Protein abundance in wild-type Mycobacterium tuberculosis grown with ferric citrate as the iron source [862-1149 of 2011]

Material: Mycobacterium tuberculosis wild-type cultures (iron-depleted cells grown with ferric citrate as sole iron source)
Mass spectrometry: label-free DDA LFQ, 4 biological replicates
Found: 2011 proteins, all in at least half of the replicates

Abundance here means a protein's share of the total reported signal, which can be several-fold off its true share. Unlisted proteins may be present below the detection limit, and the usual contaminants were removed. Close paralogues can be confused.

Gene,Protein,Abundance (ppm),Detected in
Rv0158,Probable transcriptional regulatory protein (Possibly TetR-family),120,4/4
lppL,Probable conserved lipoprotein LppL,120,4/4
Rv0679c,Conserved threonine rich protein,120,4/4
rplW,Large ribosomal subunit protein uL23,120,4/4
Rv3079c,Conserved protein,120,4/4
hsaG,Propanal dehydrogenase (CoA-propanoylating),120,4/4
Rv3038c,Conserved protein,120,4/4
Rv0042c,Possible transcriptional regulatory protein (Probably MarR-family),120,4/4
fadD25,Putative fatty-acid--CoA ligase fadD25,120,4/4
Rv0877,Uncharacterized protein Rv0877,120,4/4
cmaA2,Cyclopropane mycolic acid synthase 2,120,4/4
Rv3748,Uncharacterized protein,120,4/4
Rv3528c,Methyltransferase,120,4/4
Rv0075,Probable aminotransferase,120,4/4
Rv1257c,Probable oxidoreductase,120,4/4
Rv3295,Probable transcriptional regulatory protein (Probably TetR-family),120,4/4
argF,Ornithine carbamoyltransferase,120,4/4
hsaF,4-hydroxy-2-oxohexanoate aldolase,120,4/4
Rv1261c,F420H(2)-dependent quinone reductase Rv1261c,120,4/4
Rv2148c,Pyridoxal phosphate homeostasis protein,120,4/4
Rv3329,Probable aminotransferase Rv3329,120,4/4
lpqM,Possible lipoprotein peptidase LpqM,120,4/4
fadE1,Probable acyl-CoA dehydrogenase FadE1,120,4/4
qcrA,Cytochrome bc1 complex Rieske iron-sulfur subunit,120,4/4
ftsE,Cell division ATP-binding protein FtsE,120,4/4
Rv3651,Uncharacterized protein,120,4/4
acyP,Acylphosphatase,120,4/4
Rv2955c,Conserved protein,120,4/4
fadD16,Possible fatty-acid-CoA ligase FadD16 (Fatty-acid-CoA synthetase) (Fatty-acid-CoA synthase),120,4/4
Rv1747,ABC transporter ATP-binding/permease protein Rv1747,120,4/4
epiA,GDP-L-fucose synthase,120,4/4
folE,GTP cyclohydrolase 1,120,4/4
Rv1194c,Conserved protein,120,4/4
regX3,Sensory transduction protein RegX3,120,4/4
ctpH,Possible metal cation transporting P-type ATPase CtpH,120,4/4
lprK,Possible Mce-family lipoprotein LprK (Mce-family lipoprotein Mce1E),120,4/4
argC,N-acetyl-gamma-glutamyl-phosphate reductase,120,4/4
Rv0349,Uncharacterized protein,120,4/4
deoC,Deoxyribose-phosphate aldolase,120,4/4
guaB,Inosine-5'-monophosphate dehydrogenase,120,4/4
Rv0178,Probable conserved Mce associated membrane protein,120,4/4
Rv0538,Possible conserved membrane protein,120,3/4
ddn,Deazaflavin-dependent nitroreductase,110,4/4
subI,Probable sulfate-binding lipoprotein SubI,110,4/4
fadE8,Probable acyl-CoA dehydrogenase FadE8,110,4/4
Rv1875,Conserved protein,110,4/4
rmlB,"dTDP-glucose 4,6-dehydratase",110,4/4
lpqZ,Probable lipoprotein LpqZ,110,4/4
tyrS,Tyrosine--tRNA ligase,110,4/4
Rv1218c,Multidrug efflux system ATP-binding protein Rv1218c,110,4/4
Rv1856c,Putative oxidoreductase Rv1856c,110,4/4
purE,N5-carboxyaminoimidazole ribonucleotide mutase,110,4/4
dapC,Probable N-succinyldiaminopimelate aminotransferase DapC,110,4/4
Rv0759c,Uncharacterized HIT-like protein Rv0759c,110,4/4
Rv3669,Probable conserved transmembrane protein,110,4/4
mmaA1,Mycolic acid methyltransferase MmaA1,110,4/4
Rv1700,ADP-ribose pyrophosphatase,110,4/4
Rv1288,Esterase Rv1288,110,4/4
Rv2558,Uncharacterized protein Rv2558,110,4/4
bpoC,Putative non-heme bromoperoxidase BpoC,110,4/4
Rv1978,Conserved protein,110,4/4
nuoI,NADH-quinone oxidoreductase subunit I,110,3/4
menD,2-succinyl-5-enolpyruvyl-6-hydroxy-3-cyclohexene-1-carboxylate synthase,110,4/4
bpa,Bacterial proteasome activator,110,4/4
aroG,Phospho-2-dehydro-3-deoxyheptonate aldolase AroG,110,4/4
Rv0338c,Probable iron-sulfur-binding reductase,110,4/4
Rv1362c,Uncharacterized protein Rv1362c,110,4/4
Rv1556,Uncharacterized HTH-type transcriptional regulator Rv1556,110,4/4
coaD,Phosphopantetheine adenylyltransferase,110,4/4
Rv2963,Putative permease Rv2963,110,4/4
Rv1339,Uncharacterized protein Rv1339,110,4/4
mycP3,Mycosin-3,110,4/4
Rv0394c,Possible secreted protein,110,3/4
nrdZ,Vitamin B12-dependent ribonucleoside-diphosphate reductase,110,4/4
mprA,Response regulator MprA,110,4/4
Rv2668,Possible exported alanine and valine rich protein,110,4/4
Rv2548A,Conserved protein,110,4/4
mrp,Iron-sulfur cluster carrier protein,110,4/4
ripB,Peptidoglycan endopeptidase RipB,110,4/4
lprC,Possible lipoprotein LprC,110,4/4
metH,Methionine synthase,110,4/4
rpmE,Large ribosomal subunit protein bL31,110,4/4
Rv1059,Conserved protein,110,4/4
csm6,CRISPR system endoribonuclease Csm6,110,4/4
mmpL5,Siderophore exporter MmpL5,110,4/4
Rv1598c,Conserved protein,110,4/4
Rv0518,GDSL lipase Rv0518,110,4/4
mmpS5,Siderophore export accessory protein MmpS5,110,4/4
Rv0356c,Conserved protein,110,4/4
trpE,Anthranilate synthase component 1,110,4/4
scoB,Probable succinyl-CoA:3-ketoacid coenzyme A transferase subunit B,110,4/4
glnA3,Probable glutamine synthetase GlnA3 (Glutamine synthase) (GS-I),110,4/4
Rv1063c,Uncharacterized NTE family protein Rv1063c,110,4/4
Rv3863,FHA domain-containing protein,110,4/4
pknH,Serine/threonine-protein kinase PknH,100,4/4
pfkB,ATP-dependent 6-phosphofructokinase isozyme 2,100,4/4
scoA,Probable succinyl-CoA:3-ketoacid coenzyme A transferase subunit A,100,4/4
mtc28,Proline-rich 28 kDa antigen,100,4/4
Rv1815,Uncharacterized protein Rv1815,100,4/4
ponA2,Penicillin-insensitive transglycosylase,100,4/4
Rv3529c,Sulfotransferase,100,4/4
Rv1060,SRPBCC family protein,100,4/4
glgX,Glycogen operon protein GlgX homolog,100,4/4
moaC2,Cyclic pyranopterin monophosphate synthase 2,100,4/4
Rv2175c,DNA-binding protein Rv2175c,100,4/4
oppA,Oligopeptide-binding protein OppA,100,4/4
ispD,2-C-methyl-D-erythritol 4-phosphate cytidylyltransferase,100,3/4
Rv1100,Conserved protein,100,4/4
ligA,DNA ligase A,100,4/4
mycP5,Mycosin-5,100,4/4
aroE,Probable shikimate 5-dehydrogenase AroE (5-dehydroshikimate reductase),100,4/4
Rv1462,Iron-sulfur cluster assembly SufBD family protein Rv1462,100,4/4
purQ,Phosphoribosylformylglycinamidine synthase subunit PurQ,100,4/4
mmpL3,Trehalose monomycolate exporter MmpL3,100,4/4
eccA3,ESX-3 secretion system protein EccA3,100,4/4
Rv0120c,Elongation factor G-like protein,100,4/4
glgC,Glucose-1-phosphate adenylyltransferase,100,4/4
echA14,Probable enoyl-CoA hydratase EchA14,100,4/4
ephB,Epoxide hydrolase B,100,4/4
dxr,1-deoxy-D-xylulose 5-phosphate reductoisomerase,100,4/4
Rv0484c,Uncharacterized oxidoreductase Rv0484c,100,4/4
Rv1928c,Probable short-chain type dehydrogenase/reductase,100,4/4
Rv1627c,Probable nonspecific lipid-transfer protein,100,4/4
tyrA,Prephenate dehydrogenase,99,4/4
Rv0175,Probable conserved Mce associated membrane protein,99,4/4
pepA,Probable cytosol aminopeptidase,99,4/4
Rv1097c,Probable membrane glycine and proline rich protein,98,4/4
Rv2632c,Uncharacterized protein Rv2632c,98,4/4
Rv2230c,GTP cyclohydrolase 1 type 2 homolog,98,4/4
Rv1913,Lactamase_B domain-containing protein,98,4/4
Rv2260,Lactamase_B domain-containing protein,98,3/4
Rv2525c,Putative peptidoglycan hydrolase Rv2525c,98,4/4
Rv3054c,FMN_red domain-containing protein,97,4/4
nrdB,R2-like ligand binding oxidase,97,4/4
fadD15,Long-chain-fatty-acid--CoA ligase FadD15,97,4/4
argH,Argininosuccinate lyase,96,4/4
Rv1061,Conserved protein,96,4/4
hpf,Ribosome hibernation promotion factor,96,4/4
fadE15,Probable acyl-CoA dehydrogenase FadE15,96,4/4
fadD14,Probable medium chain fatty-acid-CoA ligase FadD14 (Fatty-acid-CoA synthetase) (Fatty-acid-CoA synthase),96,4/4
echA19,Enoyl-CoA hydratase EchA19,95,4/4
fadE12,Acyl-CoA dehydrogenase FadE12,95,4/4
rocA,L-glutamate gamma-semialdehyde dehydrogenase,95,4/4
Rv3510c,Conserved protein,95,4/4
ureG,Urease accessory protein UreG,95,4/4
Rv2565,Uncharacterized NTE family protein Rv2565,95,4/4
Rv1751,Probable oxidoreductase,95,4/4
cysQ,3'-phosphoadenosine 5'-phosphate phosphatase,95,4/4
argB,Acetylglutamate kinase,95,4/4
hemD,Probable uroporphyrin-III C-methyltransferase HemD (Uroporphyrinogen III methylase) (Urogen III methylase) (SUMT) (Urogen III methylase) (UROM),95,4/4
accD1,Biotin-dependent 3-methylcrotonyl-coenzyme A carboxylase beta1 subunit,94,4/4
vapC51,Ribonuclease VapC51,94,4/4
carB,Carbamoyl phosphate synthase large chain,94,4/4
mycP2,Mycosin-2,94,4/4
Rv2406c,Conserved protein,94,4/4
rmlA,Glucose-1-phosphate thymidylyltransferase,94,4/4
purS,Phosphoribosylformylglycinamidine synthase subunit PurS,94,4/4
Rv2499c,Possible oxidase regulatory-related protein,94,4/4
msrA,Peptide methionine sulfoxide reductase MsrA,94,4/4
Rv3193c,UPF0182 protein Rv3193c,93,4/4
hisC,Histidinol-phosphate aminotransferase,93,4/4
lppJ,Putative lipoprotein LppJ,93,4/4
Rv0435c,Putative conserved ATPase,93,4/4
pmmA,Probable phosphomannomutase PmmA (PMM) (Phosphomannose mutase),93,4/4
mku,Non-homologous end joining protein Ku,92,4/4
Rv1532c,4HBT domain-containing protein,92,4/4
Rv1215c,Conserved protein,92,4/4
Rv0428c,Probable histone acetyltransferase Rv0428c,92,4/4
Rv1487,Conserved membrane protein,92,3/4
pafB,Protein PafB,92,4/4
Rv2294,Putative cystathionine beta-lyase,92,4/4
Rv2134c,Conserved protein,91,4/4
Rv2949c,Chorismate pyruvate-lyase,91,4/4
purD,Phosphoribosylamine--glycine ligase,91,4/4
darG,DNA ADP-ribosyl glycohydrolase,91,3/4
Rv3207c,Conserved protein,91,4/4
mfd,Transcription-repair-coupling factor,91,4/4
Rv2074,F420H(2)-dependent biliverdin reductase,91,4/4
fadD26,Long-chain-fatty-acid--AMP ligase FadD26,90,4/4
Rv2953,Trans-acting enoyl reductase,90,4/4
pyrE,Orotate phosphoribosyltransferase,90,4/4
Rv0906,Uncharacterized protein Rv0906,90,4/4
ppsB,Phenolphthiocerol/phthiocerol polyketide synthase subunit B,90,4/4
Rv2714,Conserved alanine and leucine rich protein,90,4/4
typA,50S ribosomal subunit assembly factor BipA,90,4/4
bagA,ATPase BagA,90,4/4
Rv3920c,Conserved protein similar to jag protein,90,4/4
Rv0769,Uncharacterized oxidoreductase Rv0769,89,4/4
Rv0074,Conserved protein,89,4/4
mazF7,Probable endoribonuclease MazF7,89,4/4
mazF4,Endoribonuclease MazF4,89,4/4
fabG3,3-alpha-(or 20-beta)-hydroxysteroid dehydrogenase,89,4/4
Rv0472c,Uncharacterized HTH-type transcriptional regulator Rv0472c,89,4/4
mce1B,Mce-family protein Mce1B,89,4/4
mce1C,Mce-family protein Mce1C,89,4/4
lipN,Carboxylic ester hydrolase LipN,88,4/4
mtr,Mycothione reductase,88,4/4
fadD21,Putative fatty-acid--CoA ligase FadD21,88,4/4
Rv0466,Conserved protein,88,4/4
Rv1922,Probable conserved lipoprotein,87,4/4
lppI,Probable lipoprotein LppI,87,4/4
Rv3814c,Possible acyltransferase,87,4/4
ndh,Type II NADH:quinone oxidoreductase Ndh,87,4/4
Rv2003c,Uncharacterized protein Rv2003c,87,4/4
nuoB,NADH-quinone oxidoreductase subunit B,87,4/4
aspS,Aspartate--tRNA(Asp/Asn) ligase,86,4/4
Rv0802c,Acetyl- and succinyl-CoA transferase Rv0802c,86,4/4
Rv3835,Uncharacterized membrane protein Rv3835,86,4/4
asd,Aspartate-semialdehyde dehydrogenase,86,4/4
Rv1117,Conserved protein,86,4/4
Rv2670c,Cell division protein ZapE,86,2/4
mbcT,NAD(+) phosphorylase MbcT,86,4/4
ldtB,"L,D-transpeptidase 2",86,3/4
lipD,Probable lipase LipD,86,4/4
Rv2468c,Uncharacterized protein Rv2468c,86,4/4
echA4,Possible enoyl-CoA hydratase EchA4 (Enoyl hydrase) (Unsaturated acyl-CoA hydratase) (Crotonase),86,4/4
chp2,Diacyltrehalose acyltransferase Chp2,86,4/4
Rv2305,Uncharacterized protein Rv2305,85,4/4
ftsZ,Cell division protein FtsZ,85,4/4
Rv0310c,Conserved protein,85,3/4
csd,Probable cysteine desulfurase,85,4/4
serS,Serine--tRNA ligase,85,4/4
gcvH,Glycine cleavage system H protein,85,2/4
Rv3818,Putative Rieske 2Fe-2S iron-sulfur protein Rv3818,84,4/4
Rv3035,Protein Rv3035,84,4/4
Rv3237c,Conserved protein,84,4/4
Rv3626c,Hydrolase,84,4/4
Rv2257c,Conserved protein,84,4/4
tgs1,Probable diacyglycerol O-acyltransferase tgs1,84,4/4
Rv0849,Uncharacterized MFS-type transporter Rv0849,83,3/4
mmsB,Probable 3-hydroxyisobutyrate dehydrogenase,83,4/4
Rv3732,Conserved protein,83,4/4
Rv2581c,Uncharacterized protein Rv2581c,83,4/4
hemC,Porphobilinogen deaminase,83,4/4
Rv0439c,Probable dehydrogenase/reductase,83,4/4
mmaA3,Methoxy mycolic acid synthase MmaA3,83,4/4
pyrF,Orotidine 5'-phosphate decarboxylase,83,4/4
atpF,ATP synthase subunit b,83,3/4
Rv0077c,Probable oxidoreductase,82,4/4
Rv2959c,Rhamnosyl O-methyltransferase,82,4/4
murF,UDP-N-acetylmuramoyl-tripeptide--D-alanyl-D-alanine ligase,82,4/4
ligD,Multifunctional non-homologous end joining DNA repair protein LigD,82,4/4
devS,Oxygen sensor histidine kinase response regulator DevS/DosS,82,4/4
hisG,ATP phosphoribosyltransferase,81,4/4
aroQ,3-dehydroquinate dehydratase,81,4/4
Rv1762c,Encapsulin nanocompartment protein Rv1762c,81,4/4
Rv0443,Conserved protein,81,4/4
gpsA2,Glycerol-3-phosphate dehydrogenase [NAD(P)+] 2,81,4/4
vapB10,Putative antitoxin VapB10,80,4/4
cyp135B1,Putative cytochrome P450 135B1,80,4/4
cdd,Cytidine deaminase,80,4/4
Rv2360c,Uncharacterized protein,80,4/4
Rv0774c,Acyl-CoA:diacylglycerol acyltransferase,80,4/4
accD3,Probable biotin-dependent acyl-coenzyme A carboxylase beta3 subunit,79,4/4
Rv1109c,Uncharacterized protein Rv1109c,79,4/4
Rv3488,Transcriptional regulator Rv3488,79,4/4
mshB,1D-myo-inositol 2-acetamido-2-deoxy-alpha-D-glucopyranoside deacetylase,79,4/4
gmk,Guanylate kinase,79,4/4
Rv1155,F420H(2)-dependent reductase Rv1155,79,4/4
mazF6,Endoribonuclease MazF6,79,4/4
mscR,S-nitrosomycothiol reductase MscR,79,4/4
ilvB1,Acetolactate synthase large subunit IlvB1,79,4/4
purB,Adenylosuccinate lyase,78,4/4
Rv1279,Uncharacterized GMC-type oxidoreductase Rv1279,78,4/4
Rv0818,Transcriptional regulatory protein,78,4/4
ansA,L-asparaginase,78,4/4
spmT,Sphingomyelinase,78,4/4
Rv2613c,AP-4-A phosphorylase,78,4/4
pks11,Methyl-branched alkylpyrone synthesis polyketide synthase-like Pks11,78,4/4
Rv0940c,Uncharacterized protein Rv0940c,78,4/4
Rv3888c,Probable conserved membrane protein,78,4/4
Rv3143,Uncharacterized response regulatory protein Rv3143,78,4/4
Rv3604c,Probable conserved transmembrane protein rich in alanine and arginine and proline,77,4/4
Rv0487,Uncharacterized protein Rv0487,77,4/4
fdxA,Ferredoxin,77,4/4
Rv3273,Carbonic anhydrase,77,4/4
Rv1977,Conserved protein,77,4/4
Rv1867,Conserved protein,76,4/4
Rv0785,KsdD-like steroid dehydrogenase Rv0785,76,4/4
Rv1778c,Uncharacterized protein,76,4/4
Rv2509,Probable short-chain type dehydrogenase/reductase,76,4/4
aroB,3-dehydroquinate synthase,76,4/4
car,Carboxylic acid reductase,76,4/4
folP1,Dihydropteroate synthase,76,4/4
secE,Protein translocase subunit SecE,76,4/4
Rv1774,Probable oxidoreductase,76,4/4
coaBC,Coenzyme A biosynthesis bifunctional protein CoaBC,76,4/4
Rv2409c,Conserved protein,76,4/4